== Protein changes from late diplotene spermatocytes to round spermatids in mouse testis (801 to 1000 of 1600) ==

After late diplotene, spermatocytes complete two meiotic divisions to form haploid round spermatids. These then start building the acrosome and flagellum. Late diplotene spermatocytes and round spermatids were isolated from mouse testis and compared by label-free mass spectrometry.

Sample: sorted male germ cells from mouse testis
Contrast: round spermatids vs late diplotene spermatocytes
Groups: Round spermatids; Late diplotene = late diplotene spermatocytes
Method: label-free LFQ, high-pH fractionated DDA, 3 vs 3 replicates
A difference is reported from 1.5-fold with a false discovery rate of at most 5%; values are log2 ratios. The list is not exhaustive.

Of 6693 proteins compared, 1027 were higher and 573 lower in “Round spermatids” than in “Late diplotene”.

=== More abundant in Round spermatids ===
gene,accession,protein,log2 fold change,same direction in
Kiaa1210,E9Q0C6,Acrosomal protein KIAA1210,+1.5,3/3
Plb1,Q3TTY0,"Phospholipase B1, membrane-associated",+1.5,3/3
Rictor,Q6QI06,Rapamycin-insensitive companion of mTOR,+1.5,3/3
Znhit6,Q3UFB2,Box C/D snoRNA protein 1,+1.5,2/2
Rnf214,Q8BFU3,RING finger protein 214,+1.5,3/3
Pnpla2,Q8BJ56,Patatin-like phospholipase domain-containing protein 2,+1.5,3/3
Zmym4,A2A791,Zinc finger MYM-type protein 4,+1.5,3/3
Noc2l,Q9WV70,Nucleolar complex protein 2 homolog,+1.5,3/3
Dkkl1,Q9QZL9,Dickkopf-like protein 1,+1.4,3/3
Rbm7,Q9CQT2,RNA-binding protein 7,+1.4,3/3
Map2,P20357,Microtubule-associated protein 2,+1.4,3/3
Sfrp1,Q8C4U3,Secreted frizzled-related protein 1,+1.4,3/3
Efcab10,Q9D581,EF-hand calcium-binding domain-containing protein 10,+1.4,3/3
Peli2,Q8BST6,E3 ubiquitin-protein ligase pellino homolog 2,+1.4,3/3
Actc1,P68033,"Actin, alpha cardiac muscle 1",+1.4,3/3
Dnajb13,Q80Y75,DnaJ homolog subfamily B member 13,+1.4,3/3
Ice1,E9Q286,Little elongation complex subunit 1,+1.4,3/3
Dynll2,Q9D0M5,"Dynein light chain 2, cytoplasmic",+1.4,3/3
Gtf2a1l,Q8R4I4,TFIIA-alpha and beta-like factor,+1.4,3/3
Hspa1a,Q61696,Heat shock 70 kDa protein 1A,+1.4,3/3
Nol6,Q8R5K4,Nucleolar protein 6,+1.4,3/3
Cdk16,Q04735,Cyclin-dependent kinase 16,+1.4,3/3
Trim27,Q62158,Zinc finger protein RFP,+1.4,3/3
Mtbp,Q8BJS8,Mdm2-binding protein,+1.4,3/3
Tipin,Q91WA1,TIMELESS-interacting protein,+1.4,3/3
Bag3,Q9JLV1,BAG family molecular chaperone regulator 3,+1.4,3/3
Fam76a,Q922G2,Protein FAM76A,+1.4,3/3
Carhsp1,Q9CR86,Calcium-regulated heat stable protein 1,+1.4,3/3
Plxnb2,B2RXS4,Plexin-B2,+1.4,3/3
Rrp12,Q6P5B0,RRP12-like protein,+1.4,3/3
Myh9,Q8VDD5,Myosin-9,+1.4,3/3
Parp12,Q8BZ20,Protein mono-ADP-ribosyltransferase PARP12,+1.4,3/3
Ccdc66,Q6NS45,Coiled-coil domain-containing protein 66,+1.4,3/3
Dnah3,Q8BW94,Dynein axonemal heavy chain 3,+1.4,3/3
Oplah,Q8K010,5-oxoprolinase,+1.4,3/3
Fam76b,Q80XP8,Protein FAM76B,+1.4,3/3
Arih1,Q9Z1K5,E3 ubiquitin-protein ligase ARIH1,+1.4,3/3
Rhog,P84096,Rho-related GTP-binding protein RhoG,+1.4,3/3
Fn1,P11276,Fibronectin,+1.4,3/3
Zscan2,Q07230,Zinc finger and SCAN domain-containing protein 2,+1.4,3/3
Pfkl,P12382,"ATP-dependent 6-phosphofructokinase, liver type",+1.4,3/3
Hnrnph2,P70333,Heterogeneous nuclear ribonucleoprotein H2,+1.4,3/3
Dtl,Q3TLR7,Denticleless protein homolog,+1.3,3/3
Cep41,Q99NF3,Centrosomal protein of 41 kDa,+1.3,3/3
Uqcrh,P99028,"Cytochrome b-c1 complex subunit 6, mitochondrial",+1.3,3/3
Ikbkg,O88522,NF-kappa-B essential modulator,+1.3,3/3
Recql5,Q8VID5,ATP-dependent DNA helicase Q5,+1.3,3/3
Mprip,P97434,Myosin phosphatase Rho-interacting protein,+1.3,3/3
Myo1c,Q9WTI7,Unconventional myosin-Ic,+1.3,3/3
Sufu,Q9Z0P7,Suppressor of fused homolog,+1.3,3/3
Nol9,Q3TZX8,Polynucleotide 5'-hydroxyl-kinase NOL9,+1.3,3/3
Gsto2,Q8K2Q2,Glutathione S-transferase omega-2,+1.3,3/3
Wrnip1,Q91XU0,ATPase WRNIP1,+1.3,3/3
Des,P31001,Desmin,+1.3,3/3
Epb41l5,Q8BGS1,Band 4.1-like protein 5,+1.3,3/3
M1ap,Q9Z0E1,Meiosis 1 arrest protein,+1.3,3/3
Aldh3a1,P47739,"Aldehyde dehydrogenase, dimeric NADP-preferring",+1.3,2/2
Fabp5,Q05816,Fatty acid-binding protein 5,+1.3,3/3
Rc3h1,Q4VGL6,Roquin-1,+1.3,3/3
Samd15,F6XZJ7,Sterile alpha motif domain-containing protein 15,+1.3,3/3
Izumo4,D3Z690,Izumo sperm-egg fusion protein 4,+1.3,3/3
Bacc1,Q9DCT6,BPTF-associated chromatin complex component 1,+1.3,3/3
Atxn3,Q9CVD2,Ataxin-3,+1.3,3/3
Adgb,G3UZ78,Androglobin,+1.3,3/3
Dcaf13,Q6PAC3,DDB1- and CUL4-associated factor 13,+1.3,3/3
Ccdc181,Q80ZU5,Coiled-coil domain-containing protein 181,+1.3,3/3
Chn1,Q91V57,N-chimaerin,+1.3,3/3
Cab39l,Q9DB16,Calcium-binding protein 39-like,+1.3,3/3
Sin3b,Q62141,Paired amphipathic helix protein Sin3b,+1.3,3/3
Slc25a46,Q9CQS4,Mitochondrial outer membrane protein SLC25A46,+1.3,3/3
Hmgn5,Q9JL35,High mobility group nucleosome-binding domain-containing protein 5,+1.3,3/3
Clip1,Q922J3,CAP-Gly domain-containing linker protein 1,+1.3,3/3
Lrrc34,Q9DAM1,Leucine-rich repeat-containing protein 34,+1.3,3/3
Gsta4,P24472,Glutathione S-transferase A4,+1.3,3/3
Tab1,Q8CF89,TGF-beta-activated kinase 1 and MAP3K7-binding protein 1,+1.3,3/3
Nptn,P97300,Neuroplastin,+1.3,3/3
Timeless,Q9R1X4,Protein timeless homolog,+1.3,3/3
D3Z070,D3Z070,Putative uncharacterized protein C19orf81 homolog,+1.3,2/2
Adat2,Q6P6J0,tRNA-specific adenosine deaminase 2,+1.3,3/3
Clic1,Q9Z1Q5,Chloride intracellular channel protein 1,+1.3,3/3
Epb41l2,O70318,Band 4.1-like protein 2,+1.3,3/3
Tagln2,Q9WVA4,Transgelin-2,+1.3,3/3
Med25,Q8VCB2,Mediator of RNA polymerase II transcription subunit 25,+1.3,3/3
Slc39a10,Q6P5F6,Zinc transporter ZIP10,+1.3,3/3
Mrfap1,Q9CQL7,MORF4 family-associated protein 1,+1.3,3/3
Tars3,Q8BLY2,"Threonine--tRNA ligase 2, cytoplasmic",+1.3,3/3
Dhrs4,Q99LB2,Dehydrogenase/reductase SDR family member 4,+1.3,3/3
Pacs2,Q3V3Q7,Phosphofurin acidic cluster sorting protein 2,+1.3,3/3
Paip2b,Q91W45,Polyadenylate-binding protein-interacting protein 2B,+1.3,3/3
Rbmyf9/Rbmy,Q60990,"RNA-binding motif protein, Y chromosome, family 9",+1.2,3/3
Clta,O08585,Clathrin light chain A,+1.2,3/3
Bap1,Q99PU7,Ubiquitin carboxyl-terminal hydrolase BAP1,+1.2,3/3
Tes,P47226,Testin,+1.2,3/3
Dst,Q91ZU6,Dystonin,+1.2,3/3
Pno1,Q9CPS7,RNA-binding protein PNO1,+1.2,3/3
Cd82,P40237,CD82 antigen,+1.2,3/3
Armc3,A2AU72,Armadillo repeat-containing protein 3,+1.2,3/3
Casp7,P97864,Caspase-7,+1.2,3/3
Sgpl1,Q8R0X7,Sphingosine-1-phosphate lyase 1,+1.2,3/3
Cdc34,Q8CFI2,Ubiquitin-conjugating enzyme E2 R1,+1.2,3/3

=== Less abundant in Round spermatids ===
gene,accession,name,log2 fold change,same direction in
Ssr1,Q9CY50,Translocon-associated protein subunit alpha,-0.8,3/3
Mars2,Q499X9,"Methionine--tRNA ligase, mitochondrial",-0.8,3/3
Npm3,Q9CPP0,Nucleoplasmin-3,-0.8,3/3
Odad1,Q3UX62,Outer dynein arm-docking complex subunit 1,-0.8,3/3
Spo11,Q9WTK8,Meiotic recombination protein SPO11,-0.8,3/3
Lin9,Q8C735,Protein lin-9 homolog,-0.8,3/3
Cfap54,Q8C6S9,Cilia- and flagella-associated protein 54,-0.8,3/3
Mrpl12,Q9DB15,Large ribosomal subunit protein bL12m,-0.8,3/3
Gm11992,Q5SS90,Uncharacterized protein C7orf57 homolog,-0.8,3/3
Cdkl2,Q9QUK0,Cyclin-dependent kinase-like 2,-0.8,3/3
Rab8b,P61028,Ras-related protein Rab-8B,-0.8,3/3
Tpp1,O89023,Tripeptidyl-peptidase 1,-0.8,3/3
Tefm,Q5SSK3,"Transcription elongation factor, mitochondrial",-0.8,3/3
Casp8ap2,Q9WUF3,CASP8-associated protein 2,-0.8,2/2
Vil1,Q62468,Villin-1,-0.8,3/3
Spty2d1,Q68FG3,Protein SPT2 homolog,-0.8,3/3
Suco,Q8C341,SUN domain-containing ossification factor,-0.8,3/3
Dnajc11,Q5U458,DnaJ homolog subfamily C member 11,-0.8,3/3
Vamp3,P63024,Vesicle-associated membrane protein 3,-0.8,3/3
Flcn,Q8QZS3,Folliculin,-0.8,3/3
Polr1a,O35134,DNA-directed RNA polymerase I subunit RPA1,-0.8,3/3
Hsdl1,Q8BTX9,Inactive hydroxysteroid dehydrogenase-like protein 1,-0.8,3/3
Cfap74,Q3UY96,Cilia- and flagella-associated protein 74,-0.8,3/3
Znf593,Q9DB42,Zinc finger protein 593,-0.8,3/3
Trim32,Q8CH72,E3 ubiquitin-protein ligase TRIM32,-0.8,3/3
Sav1,Q8VEB2,Protein salvador homolog 1,-0.8,3/3
Cenpq,Q9CPQ5,Centromere protein Q,-0.8,3/3
Cirbp,P60824,Cold-inducible RNA-binding protein,-0.8,3/3
Rint1,Q8BZ36,RAD50-interacting protein 1,-0.8,3/3
Coprs,Q9CQ13,Coordinator of PRMT5 and differentiation stimulator,-0.8,3/3
Eif4enif1,Q9EST3,Eukaryotic translation initiation factor 4E transporter,-0.8,3/3
Rbm12b1,Q80YR9,RNA-binding protein 12B-A,-0.8,3/3
Tdrd1,Q99MV1,Tudor domain-containing protein 1,-0.8,3/3
Ctdspl2,Q8BG15,CTD small phosphatase-like protein 2,-0.8,3/3
Frmd8,Q3UFK8,FERM domain-containing protein 8,-0.8,3/3
Whr1,Q9JHN8,Winged helix repair factor 1,-0.8,3/3
Lrrcc1,Q69ZB0,Leucine-rich repeat and coiled-coil domain-containing protein 1,-0.8,3/3
Q9D7E4,Q9D7E4,UPF0449 protein C19orf25 homolog,-0.8,3/3
Tyw3,Q8BSA9,tRNA wybutosine-synthesizing protein 3 homolog,-0.8,3/3
Iqcg,Q80W32,Dynein regulatory complex protein 9,-0.8,3/3
Syvn1,Q9DBY1,E3 ubiquitin-protein ligase synoviolin,-0.8,3/3
Talpid3,E9PV87,Protein TALPID3,-0.8,3/3
Morc3,F7BJB9,MORC family CW-type zinc finger protein 3,-0.8,3/3
Rhbdd2,Q8VEK2,Rhomboid domain-containing protein 2,-0.7,3/3
Eny2,Q9JIX0,Transcription and mRNA export factor ENY2,-0.7,3/3
Hemk1,Q921L7,MTRF1L release factor glutamine methyltransferase,-0.7,3/3
Meaf6,Q2VPQ9,Chromatin modification-related protein MEAF6,-0.7,3/3
Mrps18c,Q8R2L5,Small ribosomal subunit protein bS18m,-0.7,2/2
Tasp1,Q8R1G1,Threonine aspartase 1,-0.7,3/3
Ndufb6,Q3UIU2,NADH dehydrogenase [ubiquinone] 1 beta subcomplex subunit 6,-0.7,3/3
Pnkd,Q69ZP3,Probable thioesterase PNKD,-0.7,3/3
Zdhhc21,Q9D270,Palmitoyltransferase ZDHHC21,-0.7,3/3
Cks2,P56390,Cyclin-dependent kinases regulatory subunit 2,-0.7,3/3
Coil,Q5SU73,Coilin,-0.7,3/3
Snx19,Q6P4T1,Sorting nexin-19,-0.7,3/3
Dus2,Q9D7B1,tRNA-dihydrouridine(20) synthase [NAD(P)+]-like,-0.7,3/3
Mrps21,P58059,Small ribosomal subunit protein bS21m,-0.7,3/3
Ilvbl,Q8BU33,2-hydroxyacyl-CoA lyase 2,-0.7,3/3
Usp30,Q3UN04,Ubiquitin carboxyl-terminal hydrolase 30,-0.7,3/3
Lsm5,P62322,U6 snRNA-associated Sm-like protein LSm5,-0.7,3/3
Polr2j,O08740,DNA-directed RNA polymerase II subunit RPB11,-0.7,3/3
Stkld1,Q80YS9,Serine/threonine kinase-like domain-containing protein STKLD1,-0.7,3/3
Fam216a,Q9DB54,Protein FAM216A,-0.7,3/3
Ppil3,Q9D6L8,Peptidyl-prolyl cis-trans isomerase-like 3,-0.7,3/3
B3galt6,Q91Z92,"Beta-1,3-galactosyltransferase 6",-0.7,3/3
Rmdn3,Q3UJU9,Regulator of microtubule dynamics protein 3,-0.7,3/3
Gtpbp8,Q9CY28,GTP-binding protein 8,-0.7,3/3
Nudt12,Q9DCN1,NAD-capped RNA hydrolase NUDT12,-0.7,3/3
Glyr1,Q922P9,Cytokine-like nuclear factor N-PAC,-0.7,3/3
Gpat2,Q14DK4,"Glycerol-3-phosphate acyltransferase 2, mitochondrial",-0.7,3/3
Dlec1,Q8BLA1,Deleted in lung and esophageal cancer protein 1 homolog,-0.7,3/3
Smim8,Q9CQQ0,Small integral membrane protein 8,-0.7,3/3
Uqcr10,Q8R1I1,Cytochrome b-c1 complex subunit 9,-0.7,3/3
Thoc6,Q5U4D9,THO complex subunit 6 homolog,-0.7,3/3
Triap1,Q9D8Z2,TP53-regulated inhibitor of apoptosis 1,-0.7,3/3
Nup155,Q99P88,Nuclear pore complex protein Nup155,-0.7,3/3
Rala,P63321,Ras-related protein Ral-A,-0.7,3/3
Znf827,Q505G8,Zinc finger protein 827,-0.7,3/3
Dgke,Q9R1C6,Diacylglycerol kinase epsilon,-0.7,3/3
Vamp4,O70480,Vesicle-associated membrane protein 4,-0.7,3/3
Efcab14,Q8BGQ6,EF-hand calcium-binding domain-containing protein 14,-0.7,3/3
Tacc1,Q6Y685,Transforming acidic coiled-coil-containing protein 1,-0.7,3/3
Znf746,Q3U133,Zinc finger protein 746,-0.7,3/3
Cask,O70589,Peripheral plasma membrane protein CASK,-0.7,3/3
Tmem201,A2A8U2,Transmembrane protein 201,-0.7,3/3
Acadvl,P50544,"Very long-chain specific acyl-CoA dehydrogenase, mitochondrial",-0.7,3/3
Rab43,Q8CG50,Ras-related protein Rab-43,-0.7,3/3
Chchd4,Q8VEA4,Mitochondrial intermembrane space import and assembly protein 40,-0.7,3/3
Aplp2,Q06335,Amyloid beta precursor like protein 2,-0.7,3/3
Rnf17,Q99MV7,RING finger protein 17,-0.7,3/3
Samm50,Q8BGH2,Sorting and assembly machinery component 50 homolog,-0.7,3/3
Lsm14b,Q8CGC4,Protein LSM14 homolog B,-0.7,3/3
Med30,Q9CQI9,Mediator of RNA polymerase II transcription subunit 30,-0.7,3/3
Cdnf,Q8CC36,Cerebral dopamine neurotrophic factor,-0.7,3/3
Ikbkb,O88351,Inhibitor of nuclear factor kappa-B kinase subunit beta,-0.7,3/3
Rabl3,Q9D4V7,Rab-like protein 3,-0.7,3/3
Ndufab1,Q9CR21,"Acyl carrier protein, mitochondrial",-0.7,3/3
Cdk5rap3,Q99LM2,CDK5 regulatory subunit-associated protein 3,-0.7,3/3
Spice1,Q8C804,Spindle and centriole-associated protein 1,-0.7,3/3
Mgat2,Q921V5,"Alpha-1,6-mannosyl-glycoprotein 2-beta-N-acetylglucosaminyltransferase",-0.7,3/3